PF3D7_0920500 – ADP-ribosylation factor, putative in Plasmodium falciparum

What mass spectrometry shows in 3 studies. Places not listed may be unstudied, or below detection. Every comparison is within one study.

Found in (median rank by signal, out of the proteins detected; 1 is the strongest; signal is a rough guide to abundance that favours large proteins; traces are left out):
- gametocytes | rank 1000 of 4300 (1 study)
- stage V gametocytes | rank 1300 of 2300 (1 study)
- cultured cells | rank 2300 of 4100 (1 study)

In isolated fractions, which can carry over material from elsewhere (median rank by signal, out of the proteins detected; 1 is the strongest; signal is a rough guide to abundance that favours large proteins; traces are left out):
- gametocytes, 25-35% sucrose fraction | rank 160 of 1600 (1 study)
- gametocytes, 45-60% sucrose fraction | rank 380 of 1700 (1 study)
- gametocytes, 35-45% sucrose fraction | rank 420 of 1700 (1 study)